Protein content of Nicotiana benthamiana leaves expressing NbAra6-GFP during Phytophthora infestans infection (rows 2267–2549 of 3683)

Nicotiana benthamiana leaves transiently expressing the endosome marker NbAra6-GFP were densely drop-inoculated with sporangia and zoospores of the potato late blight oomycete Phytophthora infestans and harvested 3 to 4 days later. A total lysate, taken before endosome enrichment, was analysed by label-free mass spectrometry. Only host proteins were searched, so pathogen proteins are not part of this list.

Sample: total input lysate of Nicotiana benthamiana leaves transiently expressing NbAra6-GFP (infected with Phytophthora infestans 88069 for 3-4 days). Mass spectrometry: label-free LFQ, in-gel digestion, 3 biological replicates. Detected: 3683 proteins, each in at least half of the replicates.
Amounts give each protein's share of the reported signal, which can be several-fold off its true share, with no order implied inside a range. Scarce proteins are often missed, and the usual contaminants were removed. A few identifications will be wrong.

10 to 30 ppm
imidazole glycerol phosphate synthase hisHF, chloroplastic (XP_019260842.1) (NbD000520.1)
epidermis-specific secreted glycoprotein EP1-like (XP_016490200.1) (NbD000555.1)
LETM1 and EF-hand domain-containing protein 1, mitochondrial (XP_019261501.1) (NbD000582.1)
methylmalonate-semialdehyde dehydrogenase [acylating], mitochondrial (XP_009781820.1) (NbD000775.1)
serine/threonine-protein kinase STN8, chloroplastic (XP_019254703.1) (NbD000945.1)
annexin D5-like (XP_016508258.1) (NbD001085.1)
lysosomal beta glucosidase-like (XP_009786312.1) (NbD001635.1)
diphosphomevalonate decarboxylase MVD2-like (XP_019230823.1) (NbD001938.1)
violaxanthin de-epoxidase, chloroplastic-like (XP_016456554.1) (NbD002009.1)
stress protein DDR48-like (XP_016433695.1) (NbD002068.1)
uncharacterized protein LOC109206941 (XP_019225358.1) (NbD003208.1)
malignant T-cell-amplified sequence 1 homolog (XP_016512094.1) (NbD003620.1)
ubiquitin-conjugating enzyme E2 7-like (XP_019237402.1) (NbD004275.1)
calreticulin (XP_019242768.1) (NbD004413.1)
ATP-dependent Clp protease ATP-binding subunit CLPT1, chloroplastic-like (XP_009593077.1) (NbD004566.1)
uncharacterized protein LOC104235294 (XP_009787323.1) (NbD004585.1)
apoptosis-inducing factor homolog B-like (XP_016451489.1) (NbD004832.1)
N-carbamoylputrescine amidase (XP_009763640.1) (NbD004928.1)
short-chain dehydrogenase TIC 32, chloroplastic-like (XP_019227919.1) (NbD005371.1)
uncharacterized protein LOC109212549 isoform X1 (XP_019231746.1) (NbD005833.1)
uncharacterized protein LOC109235626 (XP_019257348.1) (NbD006030.1)
putative glucose-6-phosphate 1-epimerase (XP_016452913.1) (NbD006209.1)
prostaglandin E synthase 2 (XP_009589460.1) (NbD006434.1)
probable prefoldin subunit 2 (XP_019225828.1) (NbD006838.1)
dihydrodipicolinate reductase-like protein CRR1, chloroplastic (XP_016481977.1) (NbD006851.1)
60S ribosomal protein L26-1-like (XP_019223883.1) (NbD007091.1)
probable membrane metalloprotease ARASP2, chloroplastic (XP_019239332.1) (NbD007140.1)
exportin-2 (XP_019267377.1) (NbD007203.1)
NEDD8-conjugating enzyme Ubc12 (XP_019229001.1) (NbD007674.1)
phosphoglucan phosphatase DSP4, amyloplastic isoform X1 (XP_009796923.1) (NbD007901.1)
putative glucose-6-phosphate 1-epimerase (XP_016496054.1) (NbD008543.1)
probable NADH dehydrogenase [ubiquinone] 1 alpha subcomplex subunit 12 (XP_019223605.1) (NbD008717.1)
phenylalanine--tRNA ligase alpha subunit, cytoplasmic-like (XP_016464484.1) (NbD008825.1)
histidinol-phosphate aminotransferase, chloroplastic (XP_019265817.1) (NbD009014.1)
3-oxo-Delta(4,5)-steroid 5-beta-reductase-like (XP_016497237.1) (NbD009399.1)
putative glutathione-specific gamma-glutamylcyclotransferase 2 (XP_016466417.1) (NbD009432.1)
protein transport protein SEC23-like (XP_019261839.1) (NbD009641.1)
acetylajmalan esterase-like (XP_016438333.1) (NbD009698.1)
peroxidase P7-like (XP_016507421.1) (NbD010060.1)
calcium-dependent protein kinase 2-like (XP_009798561.1) (NbD010269.1)
ubiquitin carboxyl-terminal hydrolase 6 isoform X1 (XP_009593930.1) (NbD010512.1)
probable envelope ADP,ATP carrier protein, chloroplastic (XP_019250383.1) (NbD010694.1)
signal peptidase complex subunit 3B-like (XP_019228162.1) (NbD010790.1)
acid phosphatase 1-like (XP_019243549.1) (NbD010993.1)
reticulon-like protein B2 (XP_016510118.1) (NbD010998.1)
long chain acyl-CoA synthetase 6, peroxisomal (XP_016478534.1) (NbD011462.1)
probable Xaa-Pro aminopeptidase P (XP_019265319.1) (NbD011464.1)
histone H2B.2-like (XP_016498581.1) (NbD011682.1)
26S protease regulatory subunit 8 homolog A (XP_019239799.1) (NbD012001.1)
probable 3-hydroxyisobutyrate dehydrogenase-like 2, mitochondrial (XP_016501069.1) (NbD012186.1)
probable ubiquitin-conjugating enzyme E2 18 (XP_016507173.1) (NbD013013.1)
signal recognition particle receptor subunit beta-like (XP_016448297.1) (NbD013178.1)
14-3-3 protein 9 (XP_019250548.1) (NbD013325.1)
subtilisin-like protease SBT1.7 (XP_016459998.1) (NbD013458.1)
vesicle-associated membrane protein 714 isoform X1 (XP_019260186.1) (NbD013650.1)
V-type proton ATPase subunit E (XP_019253661.1) (NbD014102.1)
uncharacterized protein LOC109205588 (XP_019223847.1) (NbD014130.1)
selenoprotein H (XP_019227215.1) (NbD014184.1)
triosephosphate isomerase, chloroplastic-like (XP_019235731.1) (NbD014369.1)
uncharacterized protein LOC107818070 (XP_016499479.1) (NbD014406.1)
PHD finger-like domain-containing protein 5B (XP_019261464.1) (NbD014618.1)
universal stress protein A-like protein (XP_016454885.1) (NbD014650.1)
7-hydroxymethyl chlorophyll a reductase, chloroplastic (XP_019253728.1) (NbD014718.1)
asparagine synthetase [glutamine-hydrolyzing] 2 (XP_016470394.1) (NbD014819.1)
stem-specific protein TSJT1-like (XP_019266835.1) (NbD014849.1)
cytochrome b561 and DOMON domain-containing protein At5g47530-like (XP_019261049.1) (NbD014889.1)
induced stolen tip protein TUB8-like (XP_016466712.1) (NbD014986.1)
pyrrolidone-carboxylate peptidase-like (XP_016497788.1) (NbD015027.1)
photosynthetic NDH subunit of subcomplex B 2, chloroplastic-like (XP_016453395.1) (NbD015450.1)
luminal-binding protein 4-like (XP_019261443.1) (NbD015548.1)
dynein light chain 1, cytoplasmic-like (XP_016490563.1) (NbD015749.1)
cell wall / vacuolar inhibitor of fructosidase 1-like (XP_019223933.1) (NbD016124.1)
hypersensitive-induced response protein 2 (XP_019240502.1) (NbD017055.1)
glutamate synthase 1 (NbD017307.1)
GDP-mannose 3,5-epimerase 1 isoform X1 (XP_018623873.1) (NbD017595.1)
serine carboxypeptidase-like 27 (XP_016504102.1) (NbD017755.1)
probable carboxylesterase 12 (XP_016473518.1) (NbD018125.1)
calcineurin subunit B-like (XP_016515042.1) (NbD018592.1)
extensin-like isoform X1 (XP_016432859.1) (NbD018614.1)
peroxidase N1 isoform X1 (XP_009782939.1) (NbD018899.1)
ubiquitin-fold modifier-conjugating enzyme 1 (XP_019254365.1) (NbD019446.1)
probable N-acetyltransferase san (XP_016503542.1) (NbD019570.1)
TOM1-like protein 2 (XP_019250700.1) (NbD019731.1)
uncharacterized protein LOC107803270 (XP_016482441.1) (NbD019786.1)
non-specific lipid-transfer protein 1-like (XP_009757306.1) (NbD019836.1)
uncharacterized protein LOC107827241 isoform X1 (XP_016509826.1) (NbD019970.1)
villin-3-like (XP_016494156.1) (NbD019980.1)
protein MEMO1 (XP_019224597.1) (NbD020051.1)
homocysteine S-methyltransferase 2-like (XP_016505685.1) (NbD020842.1)
protein ROOT HAIR DEFECTIVE 3-like isoform X1 (XP_016515249.1) (NbD020890.1)
protein BOBBER 1-like (XP_016476427.1) (NbD020950.1)
uncharacterized protein LOC104239477 (XP_009792414.1) (NbD021026.1)
ADP-ribosylation factor-like protein 8c isoform X2 (XP_019252666.1) (NbD021061.1)
actin-97 (XP_019224788.1) (NbD021173.1)
ACT domain-containing protein DS12, chloroplastic-like (XP_016443673.1) (NbD021624.1)
probable protein phosphatase 2C 58 isoform X1 (XP_019265870.1) (NbD021996.1)
outer envelope pore protein 24, chloroplastic-like (XP_019230684.1) (NbD022264.1)
phenylalanine--tRNA ligase beta subunit, cytoplasmic-like (XP_016479217.1) (NbD022849.1)
ribokinase-like isoform X1 (XP_016483024.1) (NbD023256.1)
ras-related protein RABE1c-like (XP_019249417.1) (NbD023330.1)
uncharacterized protein LOC107786033 (XP_016462956.1) (NbD023350.1)
ferritin-1, chloroplastic-like (XP_016479918.1) (NbD024071.1)
peptide-N4-(N-acetyl-beta-glucosaminyl)asparagine amidase A-like (XP_016463897.1) (NbD024074.1)
RPM1-interacting protein 4 (APY20266.1) (NbD024504.1)
T-complex protein 1 subunit delta-like (XP_016487026.1) (NbD024834.1)
putative phosphatidylglycerol/phosphatidylinositol transfer protein DDB_G0278295 (XP_016442805.1) (NbD025742.1)
histone-lysine N-methyltransferase setd3-like (XP_016442036.1) (NbD025775.1)
uncharacterized protein LOC104237822 isoform X1 (XP_009790349.1) (NbD026077.1)
mitochondrial-processing peptidase subunit alpha-like (XP_019245878.1) (NbD026416.1)
probable acyl-activating enzyme 16, chloroplastic (XP_009794482.1) (NbD026441.1)
uncharacterized protein At1g15400-like (XP_016495624.1) (NbD026663.1)
uncharacterized protein LOC109217777 (XP_019237590.1) (NbD026698.1)
vesicle-associated membrane protein 727 (XP_016475100.1) (NbD027071.1)
polyadenylate-binding protein 2-like isoform X1 (XP_019262813.1) (NbD027129.1)
pre-mRNA cleavage factor Im 25 kDa subunit 2-like (XP_019236395.1) (NbD027596.1)
proteasome subunit alpha type-1-B-like (XP_009771200.1) (NbD027740.1)
sugar carrier protein C-like (XP_016494599.1) (NbD027841.1)
protein PLASTID TRANSCRIPTIONALLY ACTIVE 7-like isoform X1 (XP_016433882.1) (NbD027966.1)
ATP-citrate synthase alpha chain protein 2 (XP_016478048.1) (NbD028497.1)
polygalacturonase At1g48100-like (XP_016486316.1) (NbD028498.1)
60S ribosomal protein L22-2-like (XP_019249116.1) (NbD028569.1)
ER membrane protein complex subunit 7 homolog (XP_016472277.1) (NbD028601.1)
histone H1-like (XP_019229955.1) (NbD028813.1)
mitochondrial outer membrane protein porin 4 (XP_019264634.1) (NbD028839.1)
60S ribosomal protein L5-like (XP_016439554.1) (NbD028938.1)
heat shock 70 kDa protein 15-like (XP_016468159.1) (NbD029169.1)
50S ribosomal protein L24-like isoform X1 (XP_016436421.1) (NbD029420.1)
proteasome subunit beta type-4-like (XP_019236368.1) (NbD029628.1)
glycerophosphodiester phosphodiesterase GDPDL3-like (XP_019224116.1) (NbD029643.1)
Partial, NADH dehydrogenase [ubiquinone] 1 beta subcomplex subunit 7-like (XP_016509336.1) (NbD029727.1)
ADP-ribosylation factor-like protein 8a (XP_019261810.1) (NbD029818.1)
NADH-cytochrome b5 reductase-like protein (XP_019245723.1) (NbD029999.1)
signal recognition particle 14 kDa protein-like (XP_016467345.1) (NbD030033.1)
enoyl-CoA hydratase 2, peroxisomal-like isoform X1 (XP_016457697.1) (NbD030322.1)
phosphoribosylaminoimidazole carboxylase, chloroplastic isoform X1 (XP_019233506.1) (NbD030448.1)
farnesyl diphosphate synthase (BAR94035.1) (NbD030458.1)
Partial, outer envelope pore protein 16-3, chloroplastic/mitochondrial-like (XP_016495157.1) (NbD030461.1)
uncharacterized protein LOC109228841 (XP_019249617.1) (NbD030472.1)
ribose-phosphate pyrophosphokinase 4-like (XP_019251651.1) (NbD030523.1)
cinnamoyl-CoA reductase 1-like (XP_016484052.1) (NbD030945.1)
putative ABC transporter C family member 15 (XP_019262757.1) (NbD031108.1)
polyadenylate-binding protein 1-like (XP_016496782.1) (NbD031197.1)
54S ribosomal protein L51, mitochondrial-like (XP_019262556.1) (NbD031300.1)
beta-adaptin-like protein B (XP_016515327.1) (NbD031427.1)
tubulin beta-2 chain-like (XP_016499740.1) (NbD031738.1)
uncharacterized protein LOC104239697 (XP_009792708.1) (NbD031859.1)
( )-neomenthol dehydrogenase-like isoform X1 (XP_019252210.1) (NbD032022.1)
uncharacterized protein LOC109231095 isoform X1 (XP_019252197.1) (NbD032033.1)
soluble starch synthase 1, chloroplastic/amyloplastic (XP_009782631.1) (NbD032170.1)
small ubiquitin-related modifier 2 isoform X2 (XP_019250239.1) (NbD032809.1)
ATP-dependent zinc metalloprotease FTSH 10, mitochondrial-like isoform X1 (XP_019254753.1) (NbD032979.1)
phenylalanine ammonia-lyase (XP_019254749.1) (NbD033375.1)
V-type proton ATPase subunit D-like (XP_019267063.1) (NbD033476.1)
valine--tRNA ligase, mitochondrial 1-like isoform X1 (XP_019260415.1) (NbD033492.1)
histone H1-like (XP_016461635.1) (NbD033506.1)
UBP1-associated protein 2B-like (XP_016513979.1) (NbD033586.1)
phosphoribosylaminoimidazole-succinocarboxamide synthase, chloroplastic (XP_019236939.1) (NbD033850.1)
glyceraldehyde-3-phosphate dehydrogenase, cytosolic (XP_019247364.1) (NbD033988.1)
thiosulfate/3-mercaptopyruvate sulfurtransferase 1, mitochondrial-like (XP_016464600.1) (NbD034138.1)
ribulose-1,5 bisphosphate carboxylase/oxygenase large subunit N-methyltransferase, chloroplastic (XP_019234056.1) (NbD034265.1)
uridine 5-monophosphate synthase-like (XP_016472649.1) (NbD034359.1)
eukaryotic translation initiation factor 3 subunit M-like (XP_009798023.1) (NbD034424.1)
12-oxophytodienoate reductase 3 (XP_019256011.1) (NbD034546.1)
Ran binding protein (ABS50234.1) (NbD034834.1)
ubiquitin domain-containing protein 1-like (XP_019252329.1) (NbD035082.1)
basic 7S globulin-like (XP_019243752.1) (NbD035273.1)
lamin-like protein (XP_016436717.1) (NbD035334.1)
uncharacterized protein LOC109223832 (XP_019243817.1) (NbD035560.1)
trafficking protein particle complex subunit 5 (XP_019231117.1) (NbD036652.1)
cystathionine gamma-synthase 1, chloroplastic-like isoform X1 (XP_009602123.1) (NbD036765.1)
40S ribosomal protein S9-2-like (XP_016516131.1) (NbD037012.1)
acylpyruvase FAHD1, mitochondrial-like (XP_009757466.1) (NbD037039.1)
molybdate-anion transporter-like (XP_016455278.1) (NbD037232.1)
alpha-1,4-glucan-protein synthase (NbD037871.1)
preprotein translocase subunit SECE1 (XP_019267380.1) (NbD038064.1)
pyruvate dehydrogenase E1 component subunit alpha-3, chloroplastic-like (XP_016476335.1) (NbD038191.1)
nucleosome assembly protein 1 (XP_019235670.1) (NbD038578.1)
L-ascorbate peroxidase 2, cytosolic (XP_009620318.1) (NbD038602.1)
Partial, phosphoglycerate mutase-like protein 1 (XP_019238830.1) (NbD038840.1)
3-dehydroquinate synthase, chloroplastic (XP_009789141.1) (NbD039153.1)
biotin carboxyl carrier protein of acetyl-CoA carboxylase 1, chloroplastic-like (XP_016504152.1) (NbD039467.1)
3-ketoacyl-CoA thiolase 2, peroxisomal (XP_019240792.1) (NbD039596.1)
riboflavin synthase-like (XP_016507515.1) (NbD039919.1)
phospho-2-dehydro-3-deoxyheptonate aldolase 2, chloroplastic (XP_016476366.1) (NbD039989.1)
uncharacterized protein LOC109208159 (XP_019226755.1) (NbD040151.1)
isoleucine--tRNA ligase, chloroplastic/mitochondrial (XP_019265850.1) (NbD040300.1)
putative G3BP-like protein isoform X1 (XP_016512482.1) (NbD040415.1)
AP-2 complex subunit alpha-1-like (XP_009593880.1) (NbD040453.1)
glutathione S-transferase T1-like (XP_019264208.1) (NbD040465.1)
uncharacterized protein LOC107779854 (XP_016455840.1) (NbD040757.1)
anthranilate phosphoribosyltransferase, chloroplastic-like (XP_016508564.1) (NbD040895.1)
flotillin-like protein 4 (XP_016510291.1) (NbD040990.1)
cinnamoyl-CoA reductase 1 (XP_009794045.1) (NbD041106.1)
trans-cinnamate 4-monooxygenase-like (XP_016493546.1) (NbD041626.1)
signal recognition particle 19 kDa protein-like (XP_016470051.1) (NbD041884.1)
vesicle-associated protein 4-1-like (XP_009765746.1) (NbD042126.1)
uncharacterized oxidoreductase At4g09670-like (XP_019245375.1) (NbD042358.1)
basic leucine zipper and W2 domain-containing protein 2-like (XP_019245687.1) (NbD042499.1)
eukaryotic peptide chain release factor GTP-binding subunit ERF3A-like isoform X1 (XP_009780285.1) (NbD042535.1)
T-complex protein 1 subunit alpha (XP_016446555.1) (NbD042584.1)
bet1-like SNARE 1-1 isoform X1 (XP_019248146.1) (NbD042895.1)
ubiquitin-like protein 5 (XP_016510251.1) (NbD042937.1)
2-alkenal reductase (NADP( )-dependent)-like (XP_019236542.1) (NbD043066.1)
60S ribosomal protein L27a-3 (XP_019243628.1) (NbD043287.1)
probable prolyl 4-hydroxylase 4 (XP_019266446.1) (NbD043867.1)
GTP-binding protein SAR2 (XP_009609051.1) (NbD043967.1)
mitochondrial zinc maintenance protein 1, mitochondrial-like (XP_016498441.1) (NbD044275.1)
membrane-anchored ubiquitin-fold protein 2-like (XP_019224916.1) (NbD044578.1)
eukaryotic translation initiation factor 3 subunit D-like (XP_019237962.1) (NbD044787.1)
26S proteasome non-ATPase regulatory subunit 2 homolog A-like (XP_019249413.1) (NbD044971.1)
protein C2-DOMAIN ABA-RELATED 4-like (XP_019224523.1) (NbD045016.1)
5-methyltetrahydropteroyltriglutamate--homocysteine methyltransferase-like (XP_019240684.1) (NbD045044.1)
temperature-induced lipocalin-1-like (XP_016490878.1) (NbD045069.1)
aspartate aminotransferase, cytoplasmic isoform X1 (XP_016479747.1) (NbD045293.1)
peroxisomal adenine nucleotide carrier 1-like (XP_019245450.1) (NbD045406.1)
probable plastid-lipid-associated protein 10, chloroplastic isoform X1 (XP_019255401.1) (NbD045469.1)
sirohydrochlorin ferrochelatase, chloroplastic-like (XP_016466672.1) (NbD045529.1)
probable aquaporin PIP-type pTOM75 (XP_019258928.1) (NbD045693.1)
uncharacterized protein LOC104216465 (XP_009764806.1) (NbD046237.1)
peptidyl-prolyl cis-trans isomerase FKBP16-1, chloroplastic isoform X2 (XP_016465832.1) (NbD046534.1)
glutathione S-transferase (XP_009789274.1) (NbD046807.1)
enolase 1, chloroplastic (XP_019240811.1) (NbD047173.1)
S-adenosylmethionine synthase 2 (XP_019233687.1) (NbD047769.1)
elongation factor Ts, mitochondrial (XP_018622083.1) (NbD047785.1)
5-formyltetrahydrofolate cyclo-ligase-like protein COG0212 (XP_019267559.1) (NbD048071.1)
uncharacterized protein LOC104236860 (XP_009789182.1) (NbD048624.1)
T-complex protein 1 subunit epsilon (XP_016437370.1) (NbD048646.1)
low-temperature-induced cysteine proteinase-like (XP_009775102.1) (NbD048751.1)
cytochrome b5 isoform A-like (XP_009796904.1) (NbD049005.1)
uncharacterized protein LOC107830885 isoform X1 (XP_016514049.1) (NbD049728.1)
bifunctional bis(5-adenosyl)-triphosphatase/adenylylsulfatase FHIT (XP_019250434.1) (NbD051259.1)
protein TIC 56, chloroplastic (XP_019227467.1) (NbD051312.1)
chlorophyll a-b binding protein P4, chloroplastic-like (XP_009587071.1) (NbD051507.1)
myosin heavy chain, cardiac muscle isoform-like (XP_016481995.1) (NbD051958.1)
probable uridine nucleosidase 2 (XP_019238215.1) (NbD052062.1)
cysteine proteinase inhibitor 6-like isoform X1 (XP_016493980.1) (NbD052075.1)
40S ribosomal protein S26-3-like (XP_019250064.1) (NbD052309.1)
alpha-glucosidase (XP_019239833.1) (NbD052601.1)
proteasome subunit alpha type-5 (XP_009760493.1) (NbD052632.1)
proline synthase co-transcribed bacterial homolog protein (XP_019251662.1) (NbD052971.1)
protein disulfide isomerase-like 2-3 (XP_009804684.1) (NbD053013.1)
omega-hydroxypalmitate O-feruloyl transferase-like (XP_016466985.1) (NbD053101.1)
GDSL esterase/lipase At2g38180-like (XP_016505556.1) (NbD053289.1)
serine/threonine-protein phosphatase PP2A-2 catalytic subunit-like (XP_019239516.1) (NbE03053902.1)
superoxide dismutase (NbE03054066.1)
dihydrolipoyllysine-residue acetyltransferase component 1 of pyruvate dehydrogenase complex, mitochondrial-like (XP_016494794.1) (NbE03054229.1)
proteasome subunit alpha type-4 (XP_019234825.1) (NbE03054230.1)
serine/threonine-protein kinase HT1-like (XP_016449660.1) (NbE03055441.1)
phosphoglucan, water dikinase, chloroplastic (XP_009777858.1) (NbE03055675.1)
proline--tRNA ligase, cytoplasmic-like (XP_016511927.1) (NbE03056649.1)
haloacid dehalogenase-like hydrolase domain-containing protein At3g48420 (XP_009777497.1) (NbE03056682.1)
serine hydroxymethyltransferase 3, chloroplastic-like (XP_019223475.1) (NbE03056726.1)
probable 3-beta-hydroxysteroid-Delta(8),Delta(7)-isomerase (XP_019237955.1) (NbE03057102.1)
beta-carotene isomerase D27, chloroplastic isoform X2 (XP_018633272.1) (NbE03057370.1)
Partial, ribulose-1,5-bisphosphate carboxylase/oxygenase large subunit (chloroplast) (YP_398871.1) (NbE03057843.1)
40S ribosomal protein S3-2-like (XP_009777049.1) (NbE03057916.1)
probable inactive shikimate kinase like 1, chloroplastic (XP_019225994.1) (NbE03058025.1)
pentatricopeptide repeat-containing protein At5g46580, chloroplastic-like (XP_016437953.1) (NbE03058138.1)
cysteine-rich repeat secretory protein 55-like (XP_016467850.1) (NbE03058443.1)
transmembrane emp24 domain-containing protein p24beta3-like (XP_016479057.1) (NbE03058894.1)
pyruvate kinase, cytosolic isozyme (XP_009757909.1) (NbE03059019.1)
dihydroneopterin aldolase 2-like isoform X1 (XP_016515241.1) (NbE03059232.1)
uncharacterized protein LOC109209938 (XP_019228849.1) (NbE03059799.1)
50S ribosomal protein L29, chloroplastic-like (XP_019259815.1) (NbE03059962.1)
33 kDa ribonucleoprotein, chloroplastic-like (XP_016443475.1) (NbE03060530.1)
sufE-like protein 1, chloroplastic/mitochondrial (XP_016446690.1) (NbE03060827.1)
serine/arginine-rich splicing factor RSZ22A (XP_019224808.1) (NbE03061400.1)
homoserine kinase-like (XP_016491332.1) (NbE03061905.1)
probable 2-carboxy-D-arabinitol-1-phosphatase (XP_019258597.1) (NbE05062763.1)
dolichyl-diphosphooligosaccharide--protein glycosyltransferase subunit 2-like (XP_019227518.1) (NbE05062895.1)
protein FATTY ACID EXPORT 3, chloroplastic-like (XP_016488727.1) (NbE05063499.1)
uncharacterized protein LOC104236222 (XP_009788403.1) (NbE05064797.1)
ribosome-recycling factor, chloroplastic (XP_019234936.1) (NbE05065209.1)
uncharacterized protein LOC109223657 (XP_019243594.1) (NbE05065669.1)
uncharacterized protein LOC107831931 (XP_016515212.1) (NbE05065932.1)
subtilisin-like protease (XP_009797476.1) (NbE05066637.1)
cucumber peeling cupredoxin-like (XP_016492823.1) (NbE05066848.1)
ATP synthase subunit epsilon, mitochondrial (XP_019259477.1) (NbE05066972.1)
uncharacterized protein LOC107822957 (XP_016505029.1) (NbE44069499.1)
zingipain-2-like (XP_016497810.1) (NbE44073008.1)
uncharacterized protein LOC104114927 isoform X3 (XP_009623777.1) (NbE44074050.1)
pheophytinase, chloroplastic-like (XP_016462402.1) (NbE44074251.1)
5-epi-aristolochene synthase (BAR94037.1) (NbE44074537.1)